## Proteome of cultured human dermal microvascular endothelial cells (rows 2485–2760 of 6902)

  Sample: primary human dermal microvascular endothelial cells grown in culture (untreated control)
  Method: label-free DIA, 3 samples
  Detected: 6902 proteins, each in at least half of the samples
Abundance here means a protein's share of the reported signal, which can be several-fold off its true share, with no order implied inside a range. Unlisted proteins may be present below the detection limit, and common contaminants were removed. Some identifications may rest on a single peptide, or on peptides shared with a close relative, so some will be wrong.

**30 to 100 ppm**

| symbol | protein name |
| --- | --- |
| AAR2 | Protein AAR2 homolog |
| ABR | Active breakpoint cluster region-related protein |
| ACY1 | Aminoacylase-1 |
| ADAM10 | Disintegrin and metalloproteinase domain-containing protein 10 |
| ADAM9 | Disintegrin and metalloproteinase domain-containing protein 9 |
| AGPS | Alkyldihydroxyacetonephosphate synthase, peroxisomal |
| ALDH16A1 | Aldehyde dehydrogenase family 16 member A1 |
| ARHGAP17 | Rho GTPase-activating protein 17 |
| ARHGAP18 | Rho GTPase-activating protein 18 |
| ARL2 | ADP-ribosylation factor-like protein 2 |
| ARMC6 | Armadillo repeat-containing protein 6 |
| ASCC3 | Activating signal cointegrator 1 complex subunit 3 |
| ATXN2 | Ataxin-2 |
| AUP1 | Lipid droplet-regulating VLDL assembly factor AUP1 |
| AURKA | Aurora kinase A |
| BABAM1 | BRISC and BRCA1-A complex member 1 |
| BAIAP2L1 | BAR/IMD domain-containing adapter protein 2-like 1 |
| BCS1L | Mitochondrial chaperone BCS1 |
| BIRC3 | Baculoviral IAP repeat-containing protein 3 |
| BPNT1 | 3'(2'),5'-bisphosphate nucleotidase 1 |
| BRD4 | Bromodomain-containing protein 4 |
| BRD8 | Bromodomain-containing protein 8 |
| BUD31 | Protein BUD31 homolog |
| C5orf22 | UPF0489 protein C5orf22 |
| CAMK2B | Calcium/calmodulin-dependent protein kinase type II subunit beta |
| CBX4 | E3 SUMO-protein ligase CBX4 |
| CDC20 | Cell division cycle protein 20 homolog |
| CDH2 | Cadherin-2 |
| CDK12 | Cyclin-dependent kinase 12 |
| CDK5 | Cyclin-dependent kinase 5 |
| CDK5RAP3 | CDK5 regulatory subunit-associated protein 3 |
| CDKN1A | Cyclin-dependent kinase inhibitor 1 |
| CDKN2AIP | CDKN2A-interacting protein |
| CDS2 | Phosphatidate cytidylyltransferase 2 |
| CEBPB | CCAAT/enhancer-binding protein beta |
| CENPB | Major centromere autoantigen B |
| CEP131 | Centrosomal protein of 131 kDa |
| CFAP20 | Cilia- and flagella-associated protein 20 |
| CFDP1 | Craniofacial development protein 1 |
| CIP2A | Protein CIP2A |
| CLASP1 | CLIP-associating protein 1 |
| CLASP2 | CLIP-associating protein 2 |
| CNOT10 | CCR4-NOT transcription complex subunit 10 |
| COL18A1 | Collagen alpha-1(XVIII) chain |
| COL6A2 | Collagen alpha-2(VI) chain |
| COMMD9 | COMM domain-containing protein 9 |
| COPRS | Coordinator of PRMT5 and differentiation stimulator |
| COX7A2L | Cytochrome c oxidase subunit 7A2-like, mitochondrial |
| CPSF2 | Cleavage and polyadenylation specificity factor subunit 2 |
| CREB1 | Cyclic AMP-responsive element-binding protein 1 |
| CSK | Tyrosine-protein kinase CSK |
| CSTF1 | Cleavage stimulation factor subunit 1 |
| CSTF3 | Cleavage stimulation factor subunit 3 |
| CTDP1 | RNA polymerase II subunit A C-terminal domain phosphatase |
| CTTNBP2NL | CTTNBP2 N-terminal-like protein |
| CTU1 | Cytoplasmic tRNA 2-thiolation protein 1 |
| CTU2 | Cytoplasmic tRNA 2-thiolation protein 2 |
| CUL4A | Cullin-4A |
| CXorf38 | Uncharacterized protein CXorf38 |
| DCUN1D5 | DCN1-like protein 5 |
| DDX20 | Probable ATP-dependent RNA helicase DDX20 |
| DDX39A | ATP-dependent RNA helicase DDX39A |
| DERPC | Decreased expression in renal and prostate cancer protein |
| DHFR | Dihydrofolate reductase |
| DHX36 | ATP-dependent DNA/RNA helicase DHX36 |
| DHX57 | Putative ATP-dependent RNA helicase DHX57 |
| DNAJC3 | DnaJ homolog subfamily C member 3 |
| DNASE2 | Deoxyribonuclease-2-alpha |
| DOHH | Deoxyhypusine hydroxylase |
| DUSP23 | Dual specificity protein phosphatase 23 |
| EIF2B2 | Translation initiation factor eIF2B subunit beta |
| EIF2B4 | Translation initiation factor eIF2B subunit delta |
| ELP6 | Elongator complex protein 6 |
| EMC8 | ER membrane protein complex subunit 8 |
| ENSG00000256861 | novel protein |
| ENSG00000284057 | novel protein, C11orf54-MED17 readthrough |
| EPS15 | Epidermal growth factor receptor substrate 15 |
| ERC1 | ELKS/Rab6-interacting/CAST family member 1 |
| ERLIN2 | Erlin-2 |
| EVPL | Envoplakin |
| EXOSC7 | Exosome complex component RRP42 |
| EXOSC9 | Exosome complex component RRP45 |
| FAM120A | Constitutive coactivator of PPAR-gamma-like protein 1 |
| FBLIM1 | Filamin-binding LIM protein 1 |
| FERMT1 | Fermitin family homolog 1 |
| FOSL1 | Fos-related antigen 1 |
| FTSJ3 | pre-rRNA 2'-O-ribose RNA methyltransferase FTSJ3 |
| FXN | Frataxin, mitochondrial |
| GABARAPL2 | Gamma-aminobutyric acid receptor-associated protein-like 2 |
| GBA1 | Lysosomal acid glucosylceramidase |
| GCA | Grancalcin |
| GCC1 | GRIP and coiled-coil domain-containing protein 1 |
| GIPC1 | PDZ domain-containing protein GIPC1 |
| GIT1 | ARF GTPase-activating protein GIT1 |
| GLB1 | Beta-galactosidase |
| GMDS | GDP-mannose 4,6 dehydratase |
| GNL3L | Guanine nucleotide-binding protein-like 3-like protein |
| GOLGA4 | Golgin subfamily A member 4 |
| GPAA1 | GPI-anchor transamidase component GPAA1 |
| GPAT3 | Glycerol-3-phosphate acyltransferase 3 |
| GRN | Progranulin |
| GSDMD | Gasdermin-D |
| GYS1 | Glycogen [starch] synthase, muscle |
| H2AB2 | Histone H2A-Bbd type 2/3 |
| H2AC20 | Histone H2A type 2-C |
| HELZ2 | 3'-5' exoribonuclease HELZ2 |
| HLTF | Helicase-like transcription factor |
| HMGCL | Hydroxymethylglutaryl-CoA lyase, mitochondrial |
| HSDL2 | Hydroxysteroid dehydrogenase-like protein 2 |
| IFI35 | Interferon-induced 35 kDa protein |
| IL18 | Interleukin-18 |
| IL6ST | Interleukin-6 receptor subunit beta |
| INF2 | Inverted formin-2 |
| ITGB3 | Integrin beta-3 |
| KCNN4 | Intermediate conductance calcium-activated potassium channel protein 4 |
| KDM1A | Lysine-specific histone demethylase 1A |
| KIF15 | Kinesin-like protein KIF15 |
| KIFBP | KIF-binding protein |
| KRI1 | Protein KRI1 homolog |
| LAMB1 | Laminin subunit beta-1 |
| LAMC2 | Laminin subunit gamma-2 |
| LAMTOR3 | Ragulator complex protein LAMTOR3 |
| LAPTM4B | Lysosomal-associated transmembrane protein 4B |
| LCLAT1 | Lysocardiolipin acyltransferase 1 |
| LEMD2 | LEM domain-containing protein 2 |
| LEO1 | RNA polymerase-associated protein LEO1 |
| MALT1 | Mucosa-associated lymphoid tissue lymphoma translocation protein 1 |
| MAP3K4 | Mitogen-activated protein kinase kinase kinase 4 |
| MAP4K4 | Mitogen-activated protein kinase kinase kinase kinase 4 |
| MAPK14 | Mitogen-activated protein kinase 14 |
| MEAF6 | Chromatin modification-related protein MEAF6 |
| MEMO1 | Protein MEMO1 |
| METTL16 | RNA N(6)-adenosine-methyltransferase METTL16 |
| MFAP1 | Microfibrillar-associated protein 1 |
| MGA | MAX gene-associated protein |
| MGAT2 | Alpha-1,6-mannosyl-glycoprotein 2-beta-N-acetylglucosaminyltransferase |
| MICB | MHC class I polypeptide-related sequence B |
| MOB1A | MOB kinase activator 1A |
| MON2 | Protein MON2 homolog |
| MPC2 | Mitochondrial pyruvate carrier 2 |
| MRI1 | Methylthioribose-1-phosphate isomerase |
| MRPL21 | Large ribosomal subunit protein bL21m |
| MRPL28 | Large ribosomal subunit protein bL28m |
| MRPL50 | Large ribosomal subunit protein mL50 |
| MRPS16 | Small ribosomal subunit protein bS16m |
| MRTO4 | mRNA turnover protein 4 homolog |
| MSI2 | RNA-binding protein Musashi homolog 2 |
| MTCL1 | Microtubule cross-linking factor 1 |
| MTMR1 | Phosphatidylinositol-3-phosphate phosphatase MTMR1 |
| MTX2 | Metaxin-2 |
| MVB12A | Multivesicular body subunit 12A |
| NAA25 | N-alpha-acetyltransferase 25, NatB auxiliary subunit |
| NALF1 | NALCN channel auxiliary factor 1 |
| NBAS | NBAS subunit of NRZ tethering complex |
| NDUFAF2 | NADH dehydrogenase [ubiquinone] 1 alpha subcomplex assembly factor 2 |
| NDUFB3 | NADH dehydrogenase [ubiquinone] 1 beta subcomplex subunit 3 |
| NDUFV3 | NADH dehydrogenase [ubiquinone] flavoprotein 3, mitochondrial |
| NEK7 | Serine/threonine-protein kinase Nek7 |
| NFS1 | Cysteine desulfurase |
| NHERF2 | Na(+)/H(+) exchange regulatory cofactor NHE-RF2 |
| NIN | Ninein |
| NIT1 | Deaminated glutathione amidase |
| NMNAT1 | Nicotinamide/nicotinic acid mononucleotide adenylyltransferase 1 |
| NOL7 | U3 small nucleolar RNA-associated protein NOL7 |
| NOL9 | Polynucleotide 5'-hydroxyl-kinase NOL9 |
| NOP14 | Nucleolar protein 14 |
| NOP16 | Nucleolar protein 16 |
| NOP53 | Ribosome biogenesis protein NOP53 |
| NT5DC1 | 5'-nucleotidase domain-containing protein 1 |
| NTAN1 | Protein N-terminal asparagine amidohydrolase |
| NUMBL | Numb-like protein |
| NUP54 | Nucleoporin p54 |
| OCIAD1 | OCIA domain-containing protein 1 |
| OCIAD2 | OCIA domain-containing protein 2 |
| ORC3 | Origin recognition complex subunit 3 |
| OTUD4 | OTU domain-containing protein 4 |
| PAK4 | Serine/threonine-protein kinase PAK 4 |
| PARVA | Alpha-parvin |
| PARVB | Beta-parvin |
| PAWR | PRKC apoptosis WT1 regulator protein |
| PFKFB2 | 6-phosphofructo-2-kinase/fructose-2,6-bisphosphatase 2 |
| PGM2 | Phosphopentomutase |
| PHF10 | PHD finger protein 10 |
| PI4K2A | Phosphatidylinositol 4-kinase type 2-alpha |
| PIGS | GPI-anchor transamidase component PIGS |
| PKP4 | Plakophilin-4 |
| PLK1 | Serine/threonine-protein kinase PLK1 |
| PMF1-BGLAP | PMF1-BGLAP readthrough |
| POLG | DNA polymerase subunit gamma-1 |
| POLR2E | DNA-directed RNA polymerases I, II, and III subunit RPABC1 |
| PPP1R8 | Nuclear inhibitor of protein phosphatase 1 |
| PPP4C | Serine/threonine-protein phosphatase 4 catalytic subunit |
| PPP4R1 | Serine/threonine-protein phosphatase 4 regulatory subunit 1 |
| PSMB9 | Proteasome subunit beta type-9 |
| PTDSS2 | Phosphatidylserine synthase 2 |
| PTGES2 | Prostaglandin E synthase 2 |
| PTK7 | Inactive tyrosine-protein kinase 7 |
| PTPMT1 | Phosphatidylglycerophosphatase and protein-tyrosine phosphatase 1 |
| PTPN23 | Tyrosine-protein phosphatase non-receptor type 23 |
| PTPRA | Receptor-type tyrosine-protein phosphatase alpha |
| PYCR3 | Pyrroline-5-carboxylate reductase 3 |
| RAB13 | Ras-related protein Rab-13 |
| RAB22A | Ras-related protein Rab-22A |
| RAB9A | Ras-related protein Rab-9A |
| RABGEF1 | Rab5 GDP/GTP exchange factor |
| RABGGTA | Geranylgeranyl transferase type-2 subunit alpha |
| RACGAP1 | Rac GTPase-activating protein 1 |
| RFTN1 | Raftlin |
| RGS19 | Regulator of G-protein signaling 19 |
| RIGI | Antiviral innate immune response receptor RIG-I |
| RNF185 | E3 ubiquitin-protein ligase RNF185 |
| RNMT | mRNA cap guanine-N(7) methyltransferase |
| RPRD1A | Regulation of nuclear pre-mRNA domain-containing protein 1A |
| RPS6KA1 | Ribosomal protein S6 kinase alpha-1 |
| RTF2 | Replication termination factor 2 |
| RTTN | Rotatin |
| SAP30BP | SAP30-binding protein |
| SCARB2 | Lysosome membrane protein 2 |
| SCPEP1 | Retinoid-inducible serine carboxypeptidase |
| SDAD1 | Protein SDA1 homolog |
| SDF2L1 | Stromal cell-derived factor 2-like protein 1 |
| SIRPA | Tyrosine-protein phosphatase non-receptor type substrate 1 |
| SLC25A20 | Mitochondrial carnitine/acylcarnitine carrier protein |
| SLC35B2 | Adenosine 3'-phospho 5'-phosphosulfate transporter 1 |
| SLC7A1 | High affinity cationic amino acid transporter 1 |
| SMARCD1 | SWI/SNF-related matrix-associated actin-dependent regulator of chromatin subfamily D member 1 |
| SMG9 | Nonsense-mediated mRNA decay factor SMG9 |
| SNX4 | Sorting nexin-4 |
| SPG21 | Maspardin |
| SPTLC1 | Serine palmitoyltransferase 1 |
| SRA1 | Steroid receptor RNA activator 1 |
| SRPK1 | SRSF protein kinase 1 |
| SRSF10 | Serine/arginine-rich splicing factor 10 |
| SRXN1 | Sulfiredoxin-1 |
| STK10 | Serine/threonine-protein kinase 10 |
| STRN | Striatin |
| STXBP1 | Syntaxin-binding protein 1 |
| SUCLA2 | Succinate--CoA ligase [ADP-forming] subunit beta, mitochondrial |
| SWAP70 | Switch-associated protein 70 |
| SYAP1 | Synapse-associated protein 1 |
| SYNGR1 | Synaptogyrin-1 |
| TBL3 | Transducin beta-like protein 3 |
| TFB1M | Dimethyladenosine transferase 1, mitochondrial |
| THG1L | Probable tRNA(His) guanylyltransferase |
| TKFC | Triokinase/FMN cyclase |
| TM9SF3 | Transmembrane 9 superfamily member 3 |
| TMED7 | Transmembrane emp24 domain-containing protein 7 |
| TNIP1 | TNFAIP3-interacting protein 1 |
| TOM1 | Target of Myb1 membrane trafficking protein |
| TOM1L1 | TOM1-like protein 1 |
| TP53I3 | Quinone oxidoreductase PIG3 |
| TSEN34 | tRNA-splicing endonuclease subunit Sen34 |
| TSG101 | Tumor susceptibility gene 101 protein |
| TUBA1C | Tubulin alpha-1C chain |
| TUBGCP2 | Gamma-tubulin complex component 2 |
| TXNDC15 | Thioredoxin domain-containing protein 15 |
| UBE2G1 | Ubiquitin-conjugating enzyme E2 G1 |
| UPF2 | Regulator of nonsense transcripts 2 |
| URB1 | Nucleolar pre-ribosomal-associated protein 1 |
| UTP14A | U3 small nucleolar RNA-associated protein 14 homolog A |
| UTP15 | U3 small nucleolar RNA-associated protein 15 homolog |
| UTP4 | U3 small nucleolar RNA-associated protein 4 homolog |
| VAMP7 | Vesicle-associated membrane protein 7 |
| VMP1 | Vacuole membrane protein 1 |
| VPS52 | Vacuolar protein sorting-associated protein 52 homolog |
| VPS54 | Vacuolar protein sorting-associated protein 54 |
| WDR33 | pre-mRNA 3' end processing protein WDR33 |
| WDR75 | WD repeat-containing protein 75 |
| WTAP | Pre-mRNA-splicing regulator WTAP |
| YIPF4 | Protein YIPF4 |
| YRDC | Threonylcarbamoyl-AMP synthase |
| YTHDC2 | 3'-5' RNA helicase YTHDC2 |
| YY1 | Transcriptional repressor protein YY1 |
| ZDHHC5 | Palmitoyltransferase ZDHHC5 |
| ZNF598 | zinc finger protein 598, E3 ubiquitin ligase |
| ZRANB2 | Zinc finger Ran-binding domain-containing protein 2 |